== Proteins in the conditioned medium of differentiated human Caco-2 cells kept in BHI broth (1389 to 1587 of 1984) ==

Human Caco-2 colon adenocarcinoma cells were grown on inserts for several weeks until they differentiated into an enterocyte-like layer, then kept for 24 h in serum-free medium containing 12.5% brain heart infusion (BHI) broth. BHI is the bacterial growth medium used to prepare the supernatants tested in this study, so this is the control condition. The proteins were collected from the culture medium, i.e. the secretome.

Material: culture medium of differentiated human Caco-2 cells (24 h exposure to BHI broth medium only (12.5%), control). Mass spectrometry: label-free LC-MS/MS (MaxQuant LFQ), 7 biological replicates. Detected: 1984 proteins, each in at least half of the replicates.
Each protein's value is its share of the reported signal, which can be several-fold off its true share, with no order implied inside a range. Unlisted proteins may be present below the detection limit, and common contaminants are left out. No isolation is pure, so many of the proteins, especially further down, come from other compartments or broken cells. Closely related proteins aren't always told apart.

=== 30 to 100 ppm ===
{"gene_name": "AAMP", "protein": "Angio-associated migratory cell protein", "known_location": "cell membrane and cytoplasm"}
{"gene_name": "AASDHPPT", "protein": "L-aminoadipate-semialdehyde dehydrogenase-phosphopantetheinyl transferase", "known_location": "cytoplasm and cytosol"}
{"gene_name": "ABAT", "protein": "4-aminobutyrate aminotransferase, mitochondrial", "known_location": "mitochondrion"}
{"gene_name": "ABCD3", "protein": "ATP-binding cassette sub-family D member 3", "known_location": "peroxisome"}
{"gene_name": "ABCE1", "protein": "ATP-binding cassette sub-family E member 1", "known_location": "cytoplasm and mitochondrion"}
{"gene_name": "ACADVL", "protein": "Very long-chain specific acyl-CoA dehydrogenase, mitochondrial", "known_location": "mitochondrion"}
{"gene_name": "ACBD3", "protein": "Golgi resident protein GCP60", "known_location": "Golgi and mitochondrion"}
{"gene_name": "ACE2", "protein": "Angiotensin-converting enzyme 2", "known_location": "secreted and cell membrane"}
{"gene_name": "ACP2", "protein": "Lysosomal acid phosphatase", "known_location": "lysosome"}
{"gene_name": "ACSL4", "protein": "Long-chain-fatty-acid--CoA ligase 4", "known_location": "mitochondrion and peroxisome"}
{"gene_name": "ACTL8", "protein": "Actin-like protein 8", "known_location": "cytoplasm and cytoskeleton"}
{"gene_name": "ACTR1B", "protein": "Beta-centractin", "known_location": "cytoplasm and cytoskeleton"}
{"gene_name": "ADPRS", "protein": "ADP-ribosylhydrolase ARH3", "known_location": "nucleus and cytoplasm"}
{"gene_name": "ADRM1", "protein": "Proteasomal ubiquitin receptor ADRM1", "known_location": "cytoplasm and nucleus"}
{"gene_name": "AIP", "protein": "AH receptor-interacting protein", "known_location": "cytoplasm"}
{"gene_name": "ALAD", "protein": "Delta-aminolevulinic acid dehydratase", "known_location": "cytoplasm and cytosol"}
{"gene_name": "ALDH16A1", "protein": "Aldehyde dehydrogenase family 16 member A1", "known_location": ""}
{"gene_name": "AMACR", "protein": "Alpha-methylacyl-CoA racemase", "known_location": "peroxisome and mitochondrion"}
{"gene_name": "ANK3", "protein": "Ankyrin-3", "known_location": "cytoplasm and cytoskeleton"}
{"gene_name": "AP1M2", "protein": "AP-1 complex subunit mu-2", "known_location": "Golgi and cytoplasmic vesicle"}
{"gene_name": "AP1S1/AP1S2", "protein": "AP-1 complex subunit sigma-1A", "known_location": "Golgi and cytoplasmic vesicle membrane"}
{"gene_name": "APMAP", "protein": "Adipocyte plasma membrane-associated protein", "known_location": "membrane"}
{"gene_name": "ARF6", "protein": "ADP-ribosylation factor 6", "known_location": "cytoplasm and cytosol"}
{"gene_name": "ARFIP1", "protein": "Arfaptin-1", "known_location": "Golgi"}
{"gene_name": "ARID3A", "protein": "AT-rich interactive domain-containing protein 3A", "known_location": "nucleus and cytoplasm"}
{"gene_name": "ARL3", "protein": "ADP-ribosylation factor-like protein 3", "known_location": "Golgi and cytoplasm"}
{"gene_name": "ARPP19/ENSA", "protein": "cAMP-regulated phosphoprotein 19", "known_location": "cytoplasm"}
{"gene_name": "ASPH", "protein": "Aspartyl/asparaginyl beta-hydroxylase", "known_location": "endoplasmic reticulum and sarcoplasmic reticulum membrane"}
{"gene_name": "ASRGL1", "protein": "Isoaspartyl peptidase/L-asparaginase", "known_location": "cytoplasm"}
{"gene_name": "ATL3", "protein": "Atlastin-3", "known_location": "endoplasmic reticulum"}
{"gene_name": "ATP5PF", "protein": "ATP synthase peripheral stalk subunit F6, mitochondrial", "known_location": "mitochondrion"}
{"gene_name": "ATXN10", "protein": "Ataxin-10", "known_location": "cytoplasm and perinuclear region"}
{"gene_name": "BAX", "protein": "Apoptosis regulator BAX", "known_location": "mitochondrion and cytoplasm"}
{"gene_name": "BLVRA", "protein": "Biliverdin reductase A", "known_location": "cytoplasm and cytosol"}
{"gene_name": "CAPRIN1", "protein": "Caprin-1", "known_location": "cytoplasm and cytoplasmic ribonucleoprotein granule"}
{"gene_name": "CFL2", "protein": "Cofilin-2", "known_location": "nucleus and cytoplasm"}
{"gene_name": "CGN", "protein": "Cingulin", "known_location": "cell junction and tight junction"}
{"gene_name": "CHCHD2/CHCHD2P9", "protein": "Coiled-coil-helix-coiled-coil-helix domain-containing protein 2", "known_location": "nucleus and mitochondrion"}
{"gene_name": "CHD4/CHD5/CHD3", "protein": "Chromodomain-helicase-DNA-binding protein 4", "known_location": "nucleus and cytoplasm"}
{"gene_name": "CIAPIN1", "protein": "Anamorsin", "known_location": "cytoplasm and nucleus"}
{"gene_name": "CIRBP", "protein": "Cold-inducible RNA-binding protein", "known_location": "nucleus and nucleoplasm"}
{"gene_name": "CKAP4", "protein": "Cytoskeleton-associated protein 4", "known_location": "endoplasmic reticulum and cell membrane"}
{"gene_name": "CLIC4", "protein": "Chloride intracellular channel protein 4", "known_location": "cytoplasm and cytoskeleton"}
{"gene_name": "CMAS", "protein": "N-acylneuraminate cytidylyltransferase", "known_location": "nucleus"}
{"gene_name": "CNP", "protein": "2',3'-cyclic-nucleotide 3'-phosphodiesterase", "known_location": "membrane and melanosome"}
{"gene_name": "COL1A1", "protein": "Collagen alpha-1(I) chain", "known_location": "secreted and extracellular space"}
{"gene_name": "COPS2", "protein": "COP9 signalosome complex subunit 2", "known_location": "cytoplasm and nucleus"}
{"gene_name": "COPS5", "protein": "COP9 signalosome complex subunit 5", "known_location": "cytoplasm and cytosol"}
{"gene_name": "CP", "protein": "Ceruloplasmin", "known_location": "secreted"}
{"gene_name": "CPOX", "protein": "Oxygen-dependent coproporphyrinogen-III oxidase, mitochondrial", "known_location": "mitochondrion"}
{"gene_name": "CPS1", "protein": "Carbamoyl-phosphate synthase [ammonia], mitochondrial", "known_location": "mitochondrion and nucleus"}
{"gene_name": "CSNK2A2", "protein": "Casein kinase II subunit alpha'", "known_location": "nucleus and cytoplasm"}
{"gene_name": "CTBP1", "protein": "C-terminal-binding protein 1", "known_location": "cytoplasm and nucleus"}
{"gene_name": "CUL2", "protein": "Cullin-2", "known_location": "nucleus"}
{"gene_name": "CUL4B", "protein": "Cullin-4B", "known_location": "cytoplasm and nucleus"}
{"gene_name": "CUTC", "protein": "Copper homeostasis protein cutC homolog", "known_location": "cytoplasm and nucleus"}
{"gene_name": "CXCL16", "protein": "C-X-C motif chemokine 16", "known_location": "cell membrane and secreted"}
{"gene_name": "DBNL", "protein": "Drebrin-like protein", "known_location": "cytoplasm and cytoskeleton"}
{"gene_name": "DCTD", "protein": "Deoxycytidylate deaminase", "known_location": ""}
{"gene_name": "DDC", "protein": "Aromatic-L-amino-acid decarboxylase", "known_location": ""}
{"gene_name": "DEK", "protein": "Protein DEK", "known_location": "nucleus"}
{"gene_name": "DNM1L", "protein": "Dynamin-1-like protein", "known_location": "cytoplasm and cytosol"}
{"gene_name": "DRG1", "protein": "Developmentally-regulated GTP-binding protein 1", "known_location": "nucleus and cytoplasm"}
{"gene_name": "ECHDC1", "protein": "Ethylmalonyl-CoA decarboxylase", "known_location": "cytoplasm and cytosol"}
{"gene_name": "EIF3J", "protein": "Eukaryotic translation initiation factor 3 subunit J", "known_location": "cytoplasm"}
{"gene_name": "EIF4B", "protein": "Eukaryotic translation initiation factor 4B", "known_location": ""}
{"gene_name": "EMG1", "protein": "Ribosomal RNA small subunit methyltransferase NEP1", "known_location": "nucleus and nucleolus"}
{"gene_name": "ENAH", "protein": "Protein enabled homolog", "known_location": "cytoplasm and cytoskeleton"}
{"gene_name": "EPPK1", "protein": "Epiplakin", "known_location": "cytoplasm and cytoskeleton"}
{"gene_name": "FAM50A/FAM50B", "protein": "Protein FAM50A", "known_location": "nucleus"}
{"gene_name": "FAM98B", "protein": "Protein FAM98B", "known_location": "nucleus and cytoplasm"}
{"gene_name": "GALT", "protein": "Galactose-1-phosphate uridylyltransferase", "known_location": ""}
{"gene_name": "GM2A", "protein": "Ganglioside GM2 activator", "known_location": "lysosome"}
{"gene_name": "GNL1", "protein": "Guanine nucleotide-binding protein-like 1", "known_location": ""}
{"gene_name": "GSDME", "protein": "Gasdermin-E", "known_location": "cell membrane and cytoplasm"}
{"gene_name": "GSS", "protein": "Glutathione synthetase", "known_location": ""}
{"gene_name": "GSTZ1", "protein": "Maleylacetoacetate isomerase", "known_location": "cytoplasm"}
{"gene_name": "GTF2I", "protein": "General transcription factor II-I", "known_location": "cytoplasm and nucleus"}
{"gene_name": "HDAC1", "protein": "Histone deacetylase 1", "known_location": "nucleus"}
{"gene_name": "HLA-C", "protein": "HLA class I histocompatibility antigen, C alpha chain", "known_location": "cell membrane and endoplasmic reticulum"}
{"gene_name": "HMGCL", "protein": "Hydroxymethylglutaryl-CoA lyase, mitochondrial", "known_location": "mitochondrion and peroxisome"}
{"gene_name": "HNRNPH2", "protein": "Heterogeneous nuclear ribonucleoprotein H2", "known_location": "nucleus and nucleoplasm"}
{"gene_name": "HSD17B14", "protein": "L-fucose dehydrogenase", "known_location": "cytoplasm"}
{"gene_name": "HTRA2/HTRA3", "protein": "Serine protease HTRA2, mitochondrial", "known_location": "mitochondrion and endoplasmic reticulum"}
{"gene_name": "HUWE1", "protein": "E3 ubiquitin-protein ligase HUWE1", "known_location": "cytoplasm and nucleus"}
{"gene_name": "IFI35", "protein": "Interferon-induced 35 kDa protein", "known_location": "cytoplasm and nucleus"}
{"gene_name": "IL1RAP", "protein": "Interleukin-1 receptor accessory protein", "known_location": "cell membrane and secreted"}
{"gene_name": "IMPA1", "protein": "Inositol monophosphatase 1", "known_location": "cytoplasm"}
{"gene_name": "KPNA1", "protein": "Importin subunit alpha-5", "known_location": "cytoplasm and nucleus"}
{"gene_name": "LAMTOR1", "protein": "Ragulator complex protein LAMTOR1", "known_location": "lysosome and late endosome membrane"}
{"gene_name": "LANCL1", "protein": "Glutathione S-transferase LANCL1", "known_location": "cytoplasm and cell membrane"}
{"gene_name": "LRP1", "protein": "Prolow-density lipoprotein receptor-related protein 1", "known_location": "cell membrane and membrane"}
{"gene_name": "LSS", "protein": "Lanosterol synthase", "known_location": "endoplasmic reticulum"}
{"gene_name": "LYPLAL1", "protein": "Lysophospholipase-like protein 1", "known_location": "cytoplasm and cytosol"}
{"gene_name": "MAD2L1", "protein": "Mitotic spindle assembly checkpoint protein MAD2A", "known_location": "nucleus and chromosome"}
{"gene_name": "MAPK14", "protein": "Mitogen-activated protein kinase 14", "known_location": "cytoplasm and nucleus"}
{"gene_name": "MCM3", "protein": "DNA replication licensing factor MCM3", "known_location": "nucleus and chromosome"}
{"gene_name": "ME2", "protein": "NAD-dependent malic enzyme, mitochondrial", "known_location": "mitochondrion"}
{"gene_name": "MEAK7", "protein": "MTOR-associated protein MEAK7", "known_location": "membrane and cytoplasm"}
{"gene_name": "MEMO1", "protein": "Protein MEMO1", "known_location": ""}
{"gene_name": "METAP2", "protein": "Methionine aminopeptidase 2", "known_location": "cytoplasm"}
{"gene_name": "MLEC", "protein": "Malectin", "known_location": "endoplasmic reticulum"}
{"gene_name": "MOB1A/MOB1B", "protein": "MOB kinase activator 1A", "known_location": ""}
{"gene_name": "MRE11", "protein": "Double-strand break repair protein MRE11", "known_location": "nucleus and chromosome"}
{"gene_name": "MTAP", "protein": "S-methyl-5'-thioadenosine phosphorylase", "known_location": "cytoplasm and nucleus"}
{"gene_name": "NAA15", "protein": "N-alpha-acetyltransferase 15, NatA auxiliary subunit", "known_location": "cytoplasm and nucleus"}
{"gene_name": "NAE1", "protein": "NEDD8-activating enzyme E1 regulatory subunit", "known_location": "cell membrane"}
{"gene_name": "NIPSNAP2", "protein": "Protein NipSnap homolog 2", "known_location": "mitochondrion"}
{"gene_name": "NSDHL", "protein": "Sterol-4-alpha-carboxylate 3-dehydrogenase, decarboxylating", "known_location": "endoplasmic reticulum and lipid droplet"}
{"gene_name": "NSFL1C", "protein": "NSFL1 cofactor p47", "known_location": "nucleus and Golgi"}
{"gene_name": "NT5C2", "protein": "Cytosolic purine 5'-nucleotidase", "known_location": "cytoplasm and cytosol"}
{"gene_name": "NUCKS1", "protein": "Nuclear ubiquitous casein and cyclin-dependent kinase substrate 1", "known_location": "nucleus and chromosome"}
{"gene_name": "NUDCD1", "protein": "NudC domain-containing protein 1", "known_location": "cytoplasm and nucleus"}
{"gene_name": "NUDT4/NUDT4B", "protein": "Diphosphoinositol polyphosphate phosphohydrolase 2", "known_location": "cytoplasm"}
{"gene_name": "OGDH", "protein": "2-oxoglutarate dehydrogenase complex component E1", "known_location": "mitochondrion and nucleus"}
{"gene_name": "OGFR", "protein": "Opioid growth factor receptor", "known_location": "cytoplasm and nucleus"}
{"gene_name": "PACSIN3", "protein": "Protein kinase C and casein kinase substrate in neurons protein 3", "known_location": "cytoplasm and cell membrane"}
{"gene_name": "PAM", "protein": "Peptidyl-glycine alpha-amidating monooxygenase", "known_location": "cytoplasmic vesicle and secretory vesicle membrane"}
{"gene_name": "PBDC1", "protein": "Protein PBDC1", "known_location": ""}
{"gene_name": "PDIA5", "protein": "Protein disulfide-isomerase A5", "known_location": "endoplasmic reticulum"}
{"gene_name": "PEA15", "protein": "Astrocytic phosphoprotein PEA-15", "known_location": "cytoplasm"}
{"gene_name": "PELP1", "protein": "Proline-, glutamic acid- and leucine-rich protein 1", "known_location": "nucleus and nucleolus"}
{"gene_name": "PFAS", "protein": "Phosphoribosylformylglycinamidine synthase", "known_location": "cytoplasm"}
{"gene_name": "PFDN5", "protein": "Prefoldin subunit 5", "known_location": "nucleus and cytoplasm"}
{"gene_name": "PFDN6", "protein": "Prefoldin subunit 6", "known_location": ""}
{"gene_name": "PIN4", "protein": "Peptidyl-prolyl cis-trans isomerase NIMA-interacting 4", "known_location": "nucleus and nucleolus"}
{"gene_name": "PITPNA", "protein": "Phosphatidylinositol transfer protein alpha isoform", "known_location": "cytoplasm and nucleus"}
{"gene_name": "PLA2G15", "protein": "Lysosomal phospholipase A and acyltransferase", "known_location": "lysosome and secreted"}
{"gene_name": "PM20D2", "protein": "Xaa-Arg dipeptidase", "known_location": ""}
{"gene_name": "PMPCA", "protein": "Mitochondrial-processing peptidase subunit alpha", "known_location": "mitochondrion"}
{"gene_name": "PNPT1", "protein": "Polyribonucleotide nucleotidyltransferase 1, mitochondrial", "known_location": "cytoplasm and mitochondrion"}
{"gene_name": "POGLUT3", "protein": "Protein O-glucosyltransferase 3", "known_location": "endoplasmic reticulum"}
{"gene_name": "PPM1G", "protein": "Protein phosphatase 1G", "known_location": "cytoplasm and membrane"}
{"gene_name": "PPP6R3", "protein": "Serine/threonine-protein phosphatase 6 regulatory subunit 3", "known_location": "cytoplasm and nucleus"}
{"gene_name": "PRKAR2A", "protein": "cAMP-dependent protein kinase type II-alpha regulatory subunit", "known_location": "cytoplasm and cell membrane"}
{"gene_name": "PRKCI", "protein": "Protein kinase C iota type", "known_location": "cytoplasm and membrane"}
{"gene_name": "PRPSAP2", "protein": "Phosphoribosyl pyrophosphate synthase-associated protein 2", "known_location": ""}
{"gene_name": "PSIP1", "protein": "PC4 and SFRS1-interacting protein", "known_location": "nucleus"}
{"gene_name": "PSMD9", "protein": "26S proteasome non-ATPase regulatory subunit 9", "known_location": ""}
{"gene_name": "PSME3", "protein": "Proteasome activator complex subunit 3", "known_location": "nucleus and cytoplasm"}
{"gene_name": "PTER", "protein": "N-acetyltaurine hydrolase", "known_location": "cytoplasm and cytosol"}
{"gene_name": "PURA", "protein": "Transcriptional activator protein Pur-alpha", "known_location": "nucleus"}
{"gene_name": "PURB", "protein": "Transcriptional regulator protein Pur-beta", "known_location": "nucleus"}
{"gene_name": "PVR", "protein": "Poliovirus receptor", "known_location": "cell membrane and secreted"}
{"gene_name": "PXN", "protein": "Paxillin", "known_location": "cytoplasm and cytoskeleton"}
{"gene_name": "RBM12", "protein": "RNA-binding protein 12", "known_location": "nucleus"}
{"gene_name": "RBM25", "protein": "RNA-binding protein 25", "known_location": "nucleus and cytoplasm"}
{"gene_name": "RBM39", "protein": "RNA-binding protein 39", "known_location": "nucleus"}
{"gene_name": "REEP5", "protein": "Receptor expression-enhancing protein 5", "known_location": "endoplasmic reticulum and sarcoplasmic reticulum membrane"}
{"gene_name": "RPE", "protein": "Ribulose-phosphate 3-epimerase", "known_location": ""}
{"gene_name": "RPS20", "protein": "Small ribosomal subunit protein uS10", "known_location": "cytoplasm"}
{"gene_name": "RSL1D1", "protein": "Ribosomal L1 domain-containing protein 1", "known_location": "nucleus and nucleolus"}
{"gene_name": "SARNP", "protein": "SAP domain-containing ribonucleoprotein", "known_location": "nucleus"}
{"gene_name": "SART3", "protein": "Spliceosome associated factor 3, U4/U6 recycling protein", "known_location": "nucleus and nucleoplasm"}
{"gene_name": "SCARB1", "protein": "Scavenger receptor class B member 1", "known_location": "cell membrane and membrane"}
{"gene_name": "SCARB2", "protein": "Lysosome membrane protein 2", "known_location": "lysosome"}
{"gene_name": "SCPEP1", "protein": "Retinoid-inducible serine carboxypeptidase", "known_location": "secreted"}
{"gene_name": "SDF2", "protein": "Stromal cell-derived factor 2", "known_location": "secreted"}
{"gene_name": "SEC24D", "protein": "Protein transport protein Sec24D", "known_location": "cytoplasmic vesicle and copii-coated vesicle membrane"}
{"gene_name": "SEC61A1", "protein": "Protein transport protein Sec61 subunit alpha isoform 1", "known_location": "endoplasmic reticulum"}
{"gene_name": "SFXN1", "protein": "Sideroflexin-1", "known_location": "mitochondrion"}
{"gene_name": "SI", "protein": "Sucrase-isomaltase, intestinal", "known_location": "apical cell membrane"}
{"gene_name": "SLC25A1", "protein": "Tricarboxylate transport protein, mitochondrial", "known_location": "mitochondrion"}
{"gene_name": "SLC25A24", "protein": "Mitochondrial adenyl nucleotide antiporter SLC25A24", "known_location": "mitochondrion"}
{"gene_name": "SMPDL3A", "protein": "Cyclic GMP-AMP phosphodiesterase SMPDL3A", "known_location": "secreted"}
{"gene_name": "SMU1", "protein": "WD40 repeat-containing protein SMU1", "known_location": "cytoplasm and nucleus"}
{"gene_name": "SNX5", "protein": "Sorting nexin-5", "known_location": "endosome and early endosome"}
{"gene_name": "SRM", "protein": "Spermidine synthase", "known_location": ""}
{"gene_name": "SRP68", "protein": "Signal recognition particle subunit SRP68", "known_location": "cytoplasm and nucleus"}
{"gene_name": "SRSF1", "protein": "Serine/arginine-rich splicing factor 1", "known_location": "cytoplasm and nucleus"}
{"gene_name": "SRSF11", "protein": "Serine/arginine-rich splicing factor 11", "known_location": "nucleus"}
{"gene_name": "STAU1", "protein": "Double-stranded RNA-binding protein Staufen homolog 1", "known_location": "cytoplasm and rough endoplasmic reticulum"}
{"gene_name": "STOML2", "protein": "Stomatin-like protein 2, mitochondrial", "known_location": "cell membrane and mitochondrion"}
{"gene_name": "STT3A", "protein": "Dolichyl-diphosphooligosaccharide--protein glycosyltransferase subunit STT3A", "known_location": "endoplasmic reticulum"}
{"gene_name": "SUGT1", "protein": "Protein SGT1 homolog", "known_location": "cytoplasm and nucleus"}
{"gene_name": "SWAP70", "protein": "Switch-associated protein 70", "known_location": "cytoplasm and cell membrane"}
{"gene_name": "TECR", "protein": "Very-long-chain enoyl-CoA reductase", "known_location": "endoplasmic reticulum"}
{"gene_name": "THRAP3", "protein": "Thyroid hormone receptor-associated protein 3", "known_location": "nucleus and nucleoplasm"}
{"gene_name": "TIGAR", "protein": "Fructose-2,6-bisphosphatase TIGAR", "known_location": "cytoplasm and nucleus"}
{"gene_name": "TM9SF4", "protein": "Transmembrane 9 superfamily member 4", "known_location": "membrane and Golgi"}
{"gene_name": "TMED2", "protein": "Transmembrane emp24 domain-containing protein 2", "known_location": "cytoplasmic vesicle membrane and cytoplasmic vesicle"}
{"gene_name": "TMED9", "protein": "Transmembrane emp24 domain-containing protein 9", "known_location": "endoplasmic reticulum and Golgi"}
{"gene_name": "TMT1B", "protein": "Thiol S-methyltransferase TMT1B", "known_location": "endoplasmic reticulum and lipid droplet"}
{"gene_name": "TPR", "protein": "Nucleoprotein TPR", "known_location": "nucleus and nuclear pore complex"}
{"gene_name": "TST", "protein": "Thiosulfate sulfurtransferase", "known_location": "mitochondrion"}
{"gene_name": "TXNL1", "protein": "Thioredoxin-like protein 1", "known_location": "cytoplasm and nucleus"}
{"gene_name": "UBA3", "protein": "NEDD8-activating enzyme E1 catalytic subunit", "known_location": ""}
{"gene_name": "UBA6", "protein": "Ubiquitin-like modifier-activating enzyme 6", "known_location": ""}
{"gene_name": "UBE4A", "protein": "Ubiquitin conjugation factor E4 A", "known_location": "cytoplasm"}
{"gene_name": "UBFD1", "protein": "Ubiquitin domain-containing protein UBFD1", "known_location": ""}
{"gene_name": "UPB1", "protein": "Beta-ureidopropionase", "known_location": "cytoplasm"}
{"gene_name": "UQCRC1", "protein": "Cytochrome b-c1 complex subunit 1, mitochondrial", "known_location": "mitochondrion"}
{"gene_name": "USP7", "protein": "Ubiquitin carboxyl-terminal hydrolase 7", "known_location": "nucleus and cytoplasm"}
{"gene_name": "VAV2", "protein": "Guanine nucleotide exchange factor VAV2", "known_location": ""}
{"gene_name": "VPS25", "protein": "Vacuolar protein-sorting-associated protein 25", "known_location": "cytoplasm and endosome membrane"}
{"gene_name": "XPO5", "protein": "Exportin-5", "known_location": "nucleus and cytoplasm"}
{"gene_name": "YBX1", "protein": "Y-box-binding protein 1", "known_location": "cytoplasm and nucleus"}
{"gene_name": "ZC3H15", "protein": "Zinc finger CCCH domain-containing protein 15", "known_location": "cytoplasm and nucleus"}
{"gene_name": "ZPR1", "protein": "Zinc finger protein ZPR1", "known_location": "nucleus and nucleolus"}